**Homo sapiens Cyclin-dependent kinase 6 (CDK6) [Q00534] (entries 1 to 241 of 723)**

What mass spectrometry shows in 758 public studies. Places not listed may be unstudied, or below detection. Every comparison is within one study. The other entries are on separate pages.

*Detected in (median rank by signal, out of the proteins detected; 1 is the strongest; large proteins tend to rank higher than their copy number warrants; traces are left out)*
NCI-H929 cells — #220 of 8500 (1 study)
imBMEP-A cells — #230 of 3500 (1 study)
MOLT-4 cells — #310 of 5600 (2 studies, 230 to 380)
mobilized peripheral blood CD34+ cells — #440 of 8300 (1 study)
IMR-32 cells — #280 of 3200 (1 study)
SK-MEL-239 cells — #390 of 4700 (1 study)
HPB-ALL cells — #330 of 3200 (1 study)
KMS-34 cells — #420 of 4700 (1 study)
LOUCY cells — #380 of 3600 (1 study)
JJN-3 cells — #580 of 8400 (1 study)
hematopoietic stem cells — #370 of 3500 (1 study)
leukemic stem/progenitor cells — #560 of 7800 (1 study)
KG-1a cells — #500 of 6000 (1 study)
KARPAS-45 cells — #380 of 3400 (1 study)
P12-ICHIKAWA cells — #380 of 3300 (1 study)
RS4;11 cells — #510 of 5800 (1 study)
KG-1 cells — #530 of 6000 (1 study)
MO3.13 cells — #310 of 2000 (3 studies, 250 to 330)
Jurkat cells — #530 of 5600 (19 studies, middle half 380 to 670)
CCRF-CEM cells — #470 of 3600 (1 study)
patient-derived glioblastoma cells — #510 of 4100 (1 study)
HSB-2 cells — #470 of 3300 (1 study)
Kasumi-1 cells — #570 of 4500 (3 studies, 460 to 590)
ALL-SIL cells — #510 of 3300 (1 study)
LP-1 cells — #850 of 8100 (1 study)
QBI-293 cells — #800 of 7000 (1 study)
RD cells — #900 of 7700 (2 studies, 900 to 910)
PEER cells — #610 of 3400 (1 study)
lymphoma cell lines — #1000 of 9100 (1 study)
OCI-AML3 cells — #700 of 4300 (3 studies, 490 to 1300)
NCH82 cells — #550 of 2600 (1 study)
ME-1 cells — #820 of 5800 (1 study)
ML-2 cells — #840 of 5800 (1 study)
BxPC-3 cells — #640 of 3300 (3 studies, 630 to 1500)
SUP-T1 cells — #590 of 2700 (2 studies, 580 to 590)
CD34+ hematopoietic stem/progenitor cells — #940 of 7000 (1 study)
CD34+ bone marrow cells — #730 of 4100 (1 study)
medulloblastoma — #1000 of 7700 (2 studies, 810 to 1200)
1321N1 cells — #1200 of 11000 (1 study)
EOL-1 cells — #880 of 5900 (1 study)
OCI-AML5 cells — #890 of 5900 (1 study)
TEX cells — #960 of 6800 (1 study)
SW1990 cells — #1000 of 7000 (1 study)
blood — #720 of 3400 (1 study)
iPSC-derived cardiac cells — #1000 of 6800 (1 study)
OE33 cells — #870 of 4600 (2 studies, 610 to 1100)
temporal lobe — #790 of 3800 (1 study)
AML blasts — #980 of 5800 (2 studies, 640 to 1300)
U1 cells (Homo sapiens with Human immunodeficiency virus 1) — #1100 of 6400 (1 study)
SH-SY5Y cells — #1100 of 7100 (16 studies, middle half 670 to 1500)
neuroepithelial stem cells — #750 of 3200 (1 study)
UT-7 cells — #1000 of 5900 (1 study)
AML cells — #1000 of 5800 (4 studies, 590 to 1800)
peripheral blood leukocytes — #860 of 4100 (1 study)
medulloblastoma tumor — #1200 of 8300 (1 study)
MOLT-16 cells — #790 of 3400 (1 study)
high-grade glioma — #660 of 2300 (1 study)
SEM cells — #1300 of 8100 (1 study)
SET-2 cells — #1100 of 5900 (1 study)
MV4-11 cells — #1100 of 6300 (6 studies, 890 to 1700)
PL-21 cells — #1100 of 5700 (1 study)
SW620 cells — #1000 of 5000 (6 studies, 540 to 1700)
CD8+ CAR-T cells — #1100 of 6400 (1 study)
OPM-2 cells — #1300 of 8100 (1 study)
mesangial cells — #1200 of 6800 (1 study)
lentoid bodies — #1400 of 8700 (1 study)
T-ALL cells — #1000 of 4800 (2 studies, 490 to 1500)
vertebra bone marrow — #1100 of 5400 (1 study)
NLF cells — #880 of 3600 (1 study)
NB1 cells — #1400 of 8300 (2 studies, 1000 to 1700)
NCI-H1568 cells — #1300 of 7200 (1 study)
A375R cells — #1100 of 5600 (1 study)
SU-DIPGXIII cells — #780 of 2600 (1 study)
AMO-1 cells — #1100 of 5300 (1 study)
teratoma — #920 of 3400 (1 study)
occipital cortex — #970 of 3800 (1 study)
THP-1 cells — #1100 of 4400 (20 studies, middle half 820 to 1400)
RD cells (Homo sapiens with Enterovirus A71) — #810 of 2600 (1 study)
Mast97 cells — #1500 of 8700 (1 study)
SK-MEL-147 cells — #1400 of 8000 (1 study)
H292 cells — #660 of 1700 (1 study)
A375 cells — #1200 of 5800 (15 studies, middle half 1100 to 1600)
MD55A3 cells — #1400 of 7700 (1 study)
iPSC-derived cardioids — #1100 of 4600 (1 study)
THP-1 cells (Homo sapiens with Semliki Forest virus) — #1200 of 4900 (1 study)
THP-1 macrophages — #1200 of 5200 (8 studies, middle half 940 to 1700)
OCI-AML2 cells — #1200 of 5200 (2 studies, 1000 to 1400)
RH36 cells — #1100 of 4300 (1 study)
MOLM-13 cells — #1200 of 4800 (4 studies, 450 to 1400)
MM6 cells — #1300 of 5900 (1 study)
Mono-Mac-6 cells — #1300 of 6000 (1 study)
HD-MB03 cells — #1200 of 4300 (2 studies, 1100 to 1300)
U937 cells — #1300 of 5400 (6 studies, 700 to 2000)
H460 cells — #1500 of 6500 (1 study)
differentiated SH-SY5Y cells — #670 of 1300 (1 study)
BLM cells — #1600 of 7700 (1 study)
SK-N-BE(2) cells (Homo sapiens with Human alphaherpesvirus 3) — #1400 of 5600 (1 study)
HMy2.C1R cells — #1700 of 7700 (1 study)
SNU-387 cells — #1500 of 6300 (2 studies, 1200 to 1800)
NALM-6 cells — #1700 of 8100 (1 study)
thymus — #1100 of 3100 (1 study)
NCI-H1650 cells — #1100 of 3300 (1 study)
HUVEC-CS cells — #1500 of 5900 (1 study)
H1299 cells — #1600 of 7300 (3 studies, 1400 to 2400)
pancreatic cancer cells — #1500 of 6300 (1 study)
UM-UC-3 cells — #1400 of 5200 (1 study)
THP-1 macrophages (Homo sapiens with Vaccinia virus) — #1600 of 7200 (1 study)
intrahepatic cholangiocarcinoma cell lines — #1000 of 2700 (1 study)
glioma stem cells — #1700 of 7000 (3 studies, 1100 to 1900)
LN-229 cells — #1100 of 2900 (1 study)
HL-60 cells — #1400 of 4600 (6 studies, 750 to 1800)
CD8+ T cells — #1000 of 2500 (2 studies, 860 to 1100)
SW480 and SW620 cells — #1200 of 3700 (1 study)
K562 cells — #1600 of 6000 (22 studies, middle half 1200 to 1800)
neural progenitor cells — #1600 of 6500 (4 studies, 1100 to 3800)
skin organoid epidermis — #1700 of 7100 (1 study)
RCC4 cells — #1600 of 6300 (1 study)
KM12SM cells — #1700 of 6700 (1 study)
parietal cortex — #1300 of 3700 (1 study)
Panc 10.05 cells — #1500 of 5500 (1 study)
SK-N-BE(2)-C cells — #1400 of 4700 (1 study)
CHME3 cells — #1300 of 3800 (1 study)
WM239A cells — #1800 of 7200 (1 study)
EBC-1 cells — #1800 of 7100 (1 study)
pelvis — #1600 of 5400 (1 study)
LPS141 cells — #1700 of 6600 (1 study)
neural stem cells — #1900 of 8400 (2 studies, 980 to 2900)
hESC-derived organoids — #1800 of 7200 (1 study)
adipose tissue mast cells — #1200 of 3000 (1 study)
peripheral blood leukemia cells — #1600 of 5600 (3 studies, 1100 to 2100)
SK-MEL-28 cells — #2300 of 11000 (1 study)
iPSC-derived neural stem cells (Homo sapiens with Dengue virus) — #840 of 1500 (1 study)
bone marrow — #1400 of 3800 (2 studies, 870 to 1900)
OV81.2 cells — #1900 of 7200 (1 study)
iPSC-derived astrocytes (Homo sapiens with JC polyomavirus) — #1900 of 7600 (1 study)
neuroblastoma cells — #1200 of 2700 (2 studies, 580 to 1700)
SQ20B cells — #1300 of 3200 (1 study)
CD4+ T cells — #2000 of 7700 (3 studies, 970 to 3900)
KM12C cells — #1900 of 6800 (1 study)
H4 cells — #1600 of 5100 (1 study)
SD-1 cells — #1700 of 5700 (1 study)
OE19 cells — #1300 of 3200 (1 study)
HEL92.1.7 cells — #1800 of 5800 (1 study)
JSQ-3 cells — #1300 of 3300 (1 study)
EGI-1 cells — #1800 of 5800 (1 study)
RPTEC/TERT1 cells — #1300 of 3300 (2 studies, 1200 to 1500)
B cells — #1000 of 2000 (1 study)
limbal epithelial stem cells — #1500 of 4100 (1 study)
GAMG cells — #1900 of 7000 (2 studies)
pelvis bone marrow — #1700 of 5500 (1 study)
MelJuSo cells — #1700 of 5000 (2 studies, 1400 to 1900)
DAOY cells — #1800 of 5900 (2 studies, 960 to 2600)
HepG2 cells — #1900 of 6700 (17 studies, middle half 1700 to 2200)
HBEC3-KT cells — #1600 of 4600 (1 study)
T cells — #1500 of 3900 (6 studies, 540 to 2600)
iPSC-derived endothelial cells — #2000 of 6700 (1 study)
BE(2)-C cells — #1800 of 5400 (2 studies, 1500 to 2100)
KCNR cells — #2200 of 8700 (1 study)
H226 cells — #1400 of 3100 (1 study)
cancer cell lines — #2000 of 6600 (1 study)
OKF6/TERT1 cells — #1600 of 4100 (1 study)
myoblasts (Homo sapiens with Zika virus) — #1400 of 3300 (1 study)
SK-N-BE(2) cells — #2000 of 6600 (2 studies, 1200 to 2800)
COR-L24 cells — #2300 of 8500 (1 study)
acute myeloid leukemia cells — #1600 of 4300 (1 study)
NIH:OVCAR-3 cells — #1700 of 4900 (1 study)
prostate cancer organoids — #2100 of 7100 (1 study)
vertebra — #1900 of 5700 (1 study)
WI-38 cells — #1300 of 2500 (1 study)
OCI cells — #1300 of 2900 (1 study)
SW480 cells — #2200 of 7400 (6 studies, 940 to 5400)
BT12 cells — #1200 of 2400 (1 study)
keratinocytes — #1600 of 4200 (5 studies, 1400 to 2200)
AGS cells — #1800 of 5300 (3 studies, 1400 to 2300)
MM.1S cells — #2000 of 6400 (6 studies, 1200 to 3000)
hepatic progenitor cells — #1500 of 3400 (1 study)
embryoid bodies — #2200 of 7200 (1 study)
ovarian clear cell carcinoma cells — #2000 of 6100 (1 study)
myotubes — #1800 of 4800 (1 study)
MDA-MB-231-LM2 cells — #1900 of 5600 (1 study)
iPSC-derived neural stem cells (Homo sapiens with Zika virus) — #1000 of 1500 (1 study)
SCC61 cells — #1500 of 3300 (1 study)
myoblasts — #1400 of 2700 (2 studies, 1300 to 1400)
HepAD38 cells — #1800 of 4400 (1 study)
1BR3-hTERT cells — #2300 of 7400 (1 study)
U2OS cells — #2000 of 5900 (16 studies, middle half 1300 to 2300)
Ramos cells — #2000 of 5500 (4 studies, 1600 to 2200)
NBL-S cells — #1700 of 3900 (1 study)
ACHN cells — #1600 of 3400 (1 study)
PLB-985 cells — #2100 of 5900 (1 study)
MUTZ-3 cells — #1700 of 4200 (1 study)
NCI-H292 cells — #1200 of 2000 (1 study)
U251 cells — #2200 of 6600 (2 studies, 2000 to 2400)
Panc-1 cells — #2200 of 6600 (5 studies, 1300 to 3800)
cultured cancer cells — #2500 of 8300 (1 study)
A549 cells (Homo sapiens with Influenza B virus) — #2000 of 5300 (1 study)
appendix — #1200 of 2000 (1 study)
diffuse intrinsic pontine glioma cells — #1600 of 3300 (1 study)
KM12L4a cells — #2100 of 5600 (1 study)
HPDE cells — #1400 of 2500 (1 study)
C1R cells — #1300 of 2200 (1 study)
jejunal enteroids — #2300 of 6700 (1 study)
MAST109 cells — #2600 of 8700 (1 study)
NT2-D1 cells — #2000 of 5000 (1 study)
blastocyst — #2100 of 5800 (1 study)
exocrine pancreas — #2200 of 5800 (2 studies, 1700 to 2600)
epidermis — #1400 of 2400 (2 studies)
NCI-H2030 cells — #2100 of 5600 (2 studies)
HT-1080 cells — #2000 of 5000 (5 studies, 1200 to 2700)
CD4+ CAR-T cells — #2000 of 5100 (1 study)
induced neurons — #2400 of 7000 (4 studies, 1700 to 3200)
skull bone marrow — #1900 of 4300 (1 study)
peripheral blood AML blasts — #2100 of 5500 (1 study)
KBM-7 cells — #2500 of 7500 (1 study)
HAP1 cells — #2400 of 7100 (10 studies, middle half 2300 to 3100)
SCaBER cells — #2100 of 5400 (1 study)
A549-hACE2 cells (Homo sapiens with Severe acute respiratory syndrome coronavirus 2) — #2400 of 6700 (1 study)
skin mast cells — #1600 of 2900 (1 study)
HEK293 cells — #2500 of 7100 (30 studies, middle half 2200 to 3400)
THP-1 cells (Homo sapiens with Mycobacterium marinum) — #1600 of 3100 (1 study)
tear fluid — #1700 of 3100 (3 studies, 1100 to 2000)
glioblastoma stem cells — #1700 of 3400 (1 study)
Hs 766T cells — #1600 of 2700 (1 study)
LS180 cells — #3100 of 11000 (1 study)
LGG275 astrocytoma cells — #2200 of 5300 (1 study)
VL-17A cells — #2400 of 6100 (1 study)
tonsil — #1400 of 2200 (1 study)
iPSC-derived neural cells — #2800 of 8300 (1 study)
colorectal cancer organoids — #2400 of 6300 (2 studies, 2100 to 2700)
BT40 cells — #2100 of 4600 (1 study)
frontal cortex — #1800 of 3700 (1 study)
OVSAHO cells — #2200 of 5000 (1 study)
A549-hACE2 cells — #2500 of 6700 (1 study)
skull — #2000 of 4200 (2 studies, 1900 to 2100)
Calu-3 cells (Homo sapiens with Severe acute respiratory syndrome coronavirus 2) — #2600 of 7400 (4 studies, 2100 to 3200)
BJ-5ta cells — #2500 of 6400 (1 study)
A431 cells — #2400 of 6200 (4 studies, 1500 to 4700)
Caki-1 cells — #1600 of 2800 (2 studies, 1000 to 2300)
LS174T cells — #2400 of 6000 (1 study)
placenta barrier model — #2600 of 7000 (1 study)
HEL cells — #2300 of 5500 (1 study)